# RPS27L – Ribosomal protein eS27-like, Homo sapiens [Q71UM5] (entries 1 to 243 of 729)

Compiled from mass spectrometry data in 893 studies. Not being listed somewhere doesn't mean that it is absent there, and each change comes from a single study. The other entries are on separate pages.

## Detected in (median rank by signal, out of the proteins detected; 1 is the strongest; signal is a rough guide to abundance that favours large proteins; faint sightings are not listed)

* cholangiocytes; no. 140 of 7500 (1 study)
* Merkel cell carcinoma xenograft tumor (Homo sapiens with Mus musculus); no. 180 of 11000 (1 study)
* bone marrow plasma cells; no. 130 of 3900 (1 study)
* LP-1 cells; no. 210 of 8100 (1 study)
* trophectoderm-like cells; no. 210 of 8600 (1 study)
* OPM-2 cells; no. 220 of 8100 (1 study)
* EBC-1 cells; no. 230 of 7100 (1 study)
* lymphoma cell lines; no. 290 of 9100 (1 study)
* AMO-1 cells; no. 250 of 5300 (1 study)
* gingival fibroblasts (Homo sapiens with Human alphaherpesvirus 1); no. 260 of 5200 (1 study)
* SK-HEP-1 cells; no. 220 of 3600 (1 study)
* head and neck squamous cell carcinoma tumor; no. 370 of 9200 (1 study)
* A2780 cells; no. 370 of 7600 (2 studies, 240 to 500)
* myotubes; no. 210 of 2500 (3 studies, 100 to 1100)
* colorectal cancer organoid cells; no. 290 of 4700 (2 studies, 260 to 320)
* pluripotent stem cells; no. 320 of 5600 (1 study)
* lung adenocarcinoma; no. 300 of 4800 (2 studies, 150 to 460)
* colon cancer cells; no. 350 of 6100 (1 study)
* PSN1 cells; no. 430 of 8900 (1 study)
* NCI-H660 cells; no. 460 of 9500 (1 study)
* neural progenitor cells; no. 410 of 7500 (2 studies, 280 to 550)
* microglia; no. 410 of 7200 (1 study)
* OVCAR-8 cells; no. 380 of 6000 (1 study)
* LS1034 cells; no. 430 of 7900 (1 study)
* exocrine pancreas; no. 380 of 5800 (2 studies, 210 to 550)
* hESC-derived organoids; no. 420 of 7200 (1 study)
* HSC-6 cells; no. 290 of 3200 (1 study)
* melanoma tumor; no. 270 of 2700 (1 study)
* KM12 cells; no. 400 of 5500 (2 studies, 140 to 660)
* SCC-25 cells; no. 310 of 3300 (1 study)
* CD8+ T cell clones; no. 290 of 2800 (1 study)
* IMR-90 cells; no. 480 of 7500 (1 study)
* dermal fibroblasts; no. 410 of 5300 (10 studies, middle half 350 to 490)
* brain microvascular endothelial cells; no. 390 of 4900 (5 studies, 180 to 620)
* endothelial colony forming cells; no. 520 of 8300 (1 study)
* HT-1080 cells; no. 400 of 4600 (4 studies, 370 to 1000)
* astrocytes; no. 380 of 4000 (3 studies, 330 to 960)
* cultured adipocytes; no. 460 of 6000 (1 study)
* keratinocytes; no. 380 of 4000 (5 studies, 270 to 1900)
* Ramos cells; no. 500 of 6600 (3 studies, 360 to 1100)
* trophectoderm stem cells; no. 340 of 3000 (1 study)
* adipose-derived stem cells; no. 340 of 3100 (1 study)
* SK-MEL-147 cells; no. 560 of 8000 (1 study)
* CD34+ hematopoietic stem/progenitor cells; no. 530 of 7000 (1 study)
* LPS141 cells; no. 520 of 6600 (1 study)
* jejunal enteroids; no. 520 of 6700 (1 study)
* AC16 cells; no. 520 of 6500 (2 studies, 250 to 780)
* hepatic stellate cells; no. 520 of 6400 (1 study)
* umbilical vein endothelial cells; no. 480 of 5400 (5 studies, 230 to 1600)
* liver sinusoidal endothelial cells; no. 540 of 6800 (1 study)
* KGN cells; no. 460 of 4600 (2 studies, 350 to 570)
* THP-1 cells (Homo sapiens with Semliki Forest virus); no. 480 of 4900 (1 study)
* MRC-5 cells; no. 420 of 3500 (1 study)
* HAP1 cells; no. 600 of 7100 (8 studies, middle half 490 to 1800)
* SW1990 cells; no. 600 of 7000 (1 study)
* aortic endothelial cells; no. 670 of 8600 (1 study)
* HFF-1 cells (Homo sapiens with Monkeypox virus); no. 400 of 3000 (1 study)
* brain endothelial cells; no. 680 of 8500 (1 study)
* kidney endothelial cells; no. 700 of 8500 (1 study)
* EA.hy926 cells; no. 680 of 7900 (2 studies, 360 to 1000)
* blood outgrowth endothelial cells; no. 720 of 8300 (1 study)
* cardiac endothelial cells; no. 730 of 8400 (1 study)
* HFF-1 cells; no. 550 of 4700 (4 studies, 380 to 1200)
* AGS cells; no. 580 of 5300 (3 studies, 220 to 730)
* lung endothelial cells; no. 740 of 8500 (1 study)
* ReN-derived astrocytes; no. 400 of 2300 (1 study)
* iPSC-derived astrocytes (Homo sapiens with JC polyomavirus); no. 720 of 7600 (1 study)
* A375 cells; no. 640 of 5800 (10 studies, middle half 580 to 1500)
* BJ-5ta cells; no. 670 of 6400 (1 study)
* HepG2 cells; no. 700 of 7000 (16 studies, middle half 490 to 1300)
* SK-MEL-2 cells; no. 700 of 6600 (1 study)
* bone marrow mesenchymal progenitor cells; no. 510 of 3500 (1 study)
* liver endothelial cells; no. 800 of 8400 (1 study)
* differentiated neural progenitor cells; no. 670 of 5900 (1 study)
* H1944 cells; no. 450 of 2700 (1 study)
* endometrium; no. 550 of 4000 (1 study)
* HFF-1 cells (Homo sapiens with Human betaherpesvirus 5); no. 620 of 5100 (1 study)
* ERα-CALUX cells; no. 600 of 4700 (1 study)
* naive T cells; no. 650 of 5400 (1 study)
* 786-O cells; no. 360 of 1600 (1 study)
* aortic smooth muscle cells; no. 660 of 5300 (1 study)
* fibroblasts; no. 630 of 4700 (4 studies, 460 to 1600)
* colon organoids; no. 640 of 4800 (2 studies, 420 to 870)
* C-33 A cells; no. 340 of 1400 (1 study)
* SKOV3-IP1 cells; no. 740 of 6300 (1 study)
* Flp-In 293 cells; no. 820 of 7700 (1 study)
* enteroids; no. 760 of 6300 (1 study)
* AML cells; no. 720 of 5700 (2 studies, 350 to 1100)
* HFE145 cells; no. 470 of 2400 (1 study)
* meibomian gland carcinoma cells; no. 600 of 3800 (1 study)
* HMEC-1 cells; no. 560 of 3300 (1 study)
* HEK293 Flp-In cells; no. 900 of 8400 (1 study)
* iPSC-derived cardiomyocytes; no. 670 of 4600 (6 studies, 490 to 1800)
* granulosa cells; no. 580 of 3400 (3 studies, 440 to 1000)
* ileum; no. 590 of 3500 (1 study)
* A549-ACE2 cells (Homo sapiens with Severe acute respiratory syndrome-related coronavirus); no. 750 of 5700 (1 study)
* MM1 cells; no. 760 of 5600 (4 studies, 270 to 1700)
* Huh7 cells; no. 870 of 7400 (9 studies, middle half 800 to 1300)
* iPSC-derived microglia; no. 720 of 5000 (2 studies, 520 to 920)
* coronary artery smooth muscle cells; no. 640 of 3800 (1 study)
* MOLM-13 cells; no. 800 of 5800 (3 studies, 110 to 1400)
* HUVEC; no. 810 of 6000 (5 studies, 240 to 1700)
* colorectal adenoma; no. 760 of 5200 (2 studies, 570 to 940)
* ovarian tumor; no. 870 of 6800 (2 studies, 780 to 960)
* pheochromocytoma cells; no. 640 of 3600 (1 study)
* patient-derived tumoroids; no. 870 of 6600 (1 study)
* ARPE-19 cells; no. 870 of 6600 (2 studies, 320 to 1400)
* mesenchymal stem cells; no. 620 of 3300 (3 studies, 380 to 640)
* cytotrophoblast progenitor cells; no. 580 of 2900 (1 study)
* K562 cells; no. 850 of 6200 (15 studies, middle half 380 to 1800)
* cultured cancer cells; no. 990 of 8300 (1 study)
* prostate cancer organoids; no. 920 of 7100 (1 study)
* MEG-01 cells; no. 940 of 7300 (2 studies, 490 to 1400)
* podocytes; no. 540 of 2400 (1 study)
* pancreas; no. 660 of 3600 (6 studies, 300 to 1800)
* SW1463 cells; no. 1000 of 8600 (1 study)
* WaGa cells (Homo sapiens with Merkel cell polyomavirus); no. 720 of 4200 (1 study)
* BT40 cells; no. 760 of 4600 (1 study)
* C3A cells; no. 660 of 3400 (1 study)
* iPSC-derived macrophages; no. 760 of 4500 (4 studies, 560 to 1900)
* MCF10A cells; no. 960 of 7200 (5 studies, 300 to 1400)
* jejunal mucosa; no. 910 of 6400 (1 study)
* intrahepatic cholangiocarcinoma cell lines; no. 590 of 2700 (1 study)
* memory T cells; no. 850 of 5500 (1 study)
* NCI-H1650 cells; no. 670 of 3300 (1 study)
* A549 cells; no. 920 of 6100 (23 studies, middle half 390 to 1100)
* iPSC-derived astrocytes; no. 970 of 6800 (4 studies, 490 to 1700)
* Huh1 cells; no. 900 of 5900 (2 studies, 120 to 1700)
* BT-474 cells; no. 920 of 6100 (3 studies, 800 to 3300)
* breast cell lines; no. 580 of 2300 (1 study)
* MIA PaCa-2 cells; no. 850 of 5100 (7 studies, 460 to 2500)
* MKN45 cells; no. 590 of 2400 (1 study)
* H1299 cells; no. 1000 of 7300 (3 studies, 640 to 1600)
* SiHa cells; no. 460 of 1400 (1 study)
* neural stem cells; no. 1100 of 8400 (2 studies, 390 to 1900)
* duodenum; no. 480 of 1500 (1 study)
* breast tumor; no. 860 of 4900 (3 studies, 690 to 1200)
* synovial fibroblasts; no. 970 of 6000 (1 study)
* liver metastasis; no. 1100 of 7000 (1 study)
* HT-29 cells; no. 1100 of 7500 (5 studies, 490 to 3200)
* low-grade serous ovarian carcinoma cell lines; no. 930 of 5500 (1 study)
* liver spheroids; no. 770 of 3700 (2 studies, 680 to 850)
* hepatocyte spheroids; no. 720 of 3200 (3 studies, 440 to 1500)
* HEK293 cells; no. 1000 of 6100 (35 studies, middle half 490 to 1800)
* LNCaP cells; no. 1000 of 6300 (4 studies, 260 to 2100)
* lentoid bodies; no. 1200 of 8700 (1 study)
* skin fibroblasts; no. 830 of 4100 (8 studies, middle half 620 to 1500)
* MKL-1 cells (Homo sapiens with Merkel cell polyomavirus); no. 820 of 3900 (1 study)
* OCI-AML2 cells; no. 960 of 5200 (2 studies, 690 to 1200)
* lymph node; no. 610 of 2000 (1 study)
* Jurkat cells; no. 1100 of 6500 (11 studies, middle half 530 to 1500)
* ACH-3P cells; no. 690 of 2600 (1 study)
* iPSC-derived neurons; no. 1100 of 6600 (5 studies, 300 to 2300)
* BeWo b30 cells; no. 870 of 4000 (1 study)
* NUGC-4 cells; no. 660 of 2300 (1 study)
* H460 cells; no. 960 of 4800 (2 studies, 860 to 1100)
* ileal surface epithelium; no. 450 of 1100 (1 study)
* CD4+ CAR-T cells; no. 1000 of 5100 (1 study)
* bone marrow mesenchymal stromal cells; no. 980 of 4800 (2 studies, 880 to 1100)
* SNU-387 cells; no. 1100 of 6300 (2 studies, 170 to 2100)
* EOL-1 cells; no. 1100 of 5900 (1 study)
* HMC3 cells; no. 1300 of 8100 (2 studies, 910 to 1600)
* cortex-derived Silk-Ovarioids; no. 340 of 580 (1 study)
* endometrial stromal cells; no. 510 of 1300 (1 study)
* dermal lymphatic endothelial cells; no. 970 of 4600 (1 study)
* jejunal enterocytes; no. 1100 of 6200 (1 study)
* SH-SY5Y cells; no. 1200 of 7300 (12 studies, middle half 740 to 2100)
* MUTZ-3 cells; no. 940 of 4200 (1 study)
* medulla-derived Silk-Ovarioids; no. 350 of 580 (1 study)
* N/TERT keratinocytes; no. 1000 of 4700 (1 study)
* astrocytes (Homo sapiens with Severe acute respiratory syndrome coronavirus 2); no. 1100 of 5600 (1 study)
* ovary; no. 880 of 3600 (2 studies, 490 to 1300)
* hepatocytes; no. 870 of 3500 (7 studies, 570 to 1400)
* primary hepatocytes; no. 1100 of 5400 (2 studies, 590 to 1600)
* cardiac microtissue; no. 850 of 3300 (1 study)
* SW480 cells; no. 1300 of 7200 (6 studies, 630 to 4800)
* iPSC-derived midbrain dopaminergic neurons; no. 1200 of 6800 (2 studies, 280 to 2200)
* SD-1 cells; no. 1100 of 5700 (1 study)
* articular chondrocytes; no. 1300 of 7200 (1 study)
* colon; no. 1000 of 4300 (4 studies, 640 to 1200)
* placenta; no. 760 of 2500 (1 study)
* lung microvascular endothelial cells; no. 1000 of 4600 (1 study)
* intestinal organoid monolayers (Homo sapiens with microbial community); no. 1200 of 6300 (1 study)
* pancreatic islets; no. 1200 of 5800 (2 studies, 850 to 1500)
* U2OS cells; no. 1100 of 4700 (11 studies, middle half 660 to 1400)
* A549 cells (Homo sapiens with Influenza A virus); no. 1100 of 5600 (3 studies, 240 to 2200)
* OCI cells; no. 830 of 2900 (1 study)
* LUHMES cells; no. 1100 of 4700 (2 studies, 560 to 1600)
* MV4-11 cells; no. 1200 of 6300 (6 studies, 340 to 2000)
* RPE1 cells; no. 960 of 3800 (4 studies, 320 to 1400)
* T-REx-293 cells; no. 1300 of 7100 (2 studies, 740 to 1900)
* glioma stem cells; no. 1400 of 8500 (2 studies, 710 to 2200)
* ML-2 cells; no. 1200 of 5800 (1 study)
* RCC4 cells; no. 1200 of 6300 (1 study)
* A431 cells; no. 1400 of 7900 (3 studies, 760 to 2900)
* BLM cells; no. 1400 of 7700 (1 study)
* HLE-B3 cells; no. 1100 of 4600 (1 study)
* skin organoid epidermis; no. 1300 of 7100 (1 study)
* HEK293T cells; no. 1300 of 6200 (25 studies, middle half 810 to 2100)
* spleen; no. 920 of 3200 (1 study)
* liver; no. 1100 of 4800 (18 studies, middle half 760 to 1400)
* embryonic stem cells; no. 1400 of 7100 (6 studies, 110 to 2100)
* U-87 MG cells; no. 1400 of 7400 (3 studies, 1100 to 1600)
* brain organoids (Homo sapiens with Oropouche virus); no. 1200 of 5200 (1 study)
* TIG-3 cells; no. 1300 of 6700 (1 study)
* HD-MB03 cells; no. 1100 of 4300 (2 studies, 940 to 1200)
* cardiac fibroblasts; no. 930 of 3200 (2 studies, 530 to 1300)
* HMy2.C1R cells; no. 1500 of 7700 (1 study)
* astrocytes (Homo sapiens with Human immunodeficiency virus 1 with Severe acute respiratory syndrome coronavirus 2); no. 1200 of 5600 (1 study)
* MDA-MB-231 cells; no. 1200 of 5100 (17 studies, middle half 690 to 2300)
* PEO1 cells; no. 1300 of 6300 (1 study)
* circulating osteoprogenitor cells; no. 890 of 2900 (1 study)
* thyroid gland; no. 1100 of 4100 (2 studies, 890 to 1300)
* myoblasts (Homo sapiens with Zika virus); no. 960 of 3300 (1 study)
* PeTa cells; no. 1000 of 3700 (1 study)
* pancreatic stellate cells; no. 540 of 1000 (1 study)
* OVCAR-3 cells; no. 1600 of 8700 (2 studies, 480 to 2700)
* HepaRG cells; no. 810 of 2300 (2 studies, 670 to 960)
* urinary bladder; no. 1200 of 4600 (1 study)
* SIG-M5 cells; no. 1300 of 5800 (1 study)
* T cells; no. 1200 of 4400 (4 studies, 440 to 1600)
* Ishikawa cells; no. 1300 of 5400 (2 studies, 1100 to 1400)
* kidney tubules; no. 1200 of 5000 (1 study)
* LX-2 cells; no. 1500 of 7300 (2 studies, 1300 to 1700)
* HCT116 cells; no. 1200 of 5100 (24 studies, middle half 690 to 1700)
* oral squamous cell carcinoma; no. 1200 of 4600 (1 study)
* skin; no. 1200 of 4500 (4 studies, 640 to 1800)
* pancreatic tumor; no. 1500 of 7600 (3 studies, 980 to 4400)
* induced pluripotent stem cells; no. 1500 of 7500 (16 studies, middle half 560 to 1600)
* GAMG cells; no. 1500 of 7400 (1 study)
* frontal lobe; no. 960 of 3000 (1 study)
* Panc-1 cells; no. 1400 of 6600 (5 studies, 340 to 3500)
* SK-N-BE(2) cells; no. 1300 of 5700 (2 studies, 220 to 2500)
* OCI-AML5 cells; no. 1400 of 5900 (1 study)
* NCI-H1975 cells; no. 1600 of 7900 (1 study)
* pancreatic β-like cell spheroids; no. 890 of 2400 (1 study)
* CD4+ T cells; no. 1600 of 7700 (2 studies, 460 to 2800)
* OCI-AML3 cells; no. 1200 of 4300 (3 studies, 910 to 1600)
* pericytes; no. 1500 of 6500 (1 study)
* A673 cells; no. 1500 of 6300 (1 study)
* adrenal gland; no. 1600 of 6900 (2 studies, 760 to 2400)
* colorectal tumor; no. 1300 of 5100 (4 studies, 1200 to 2400)
* NLF cells; no. 1100 of 3600 (1 study)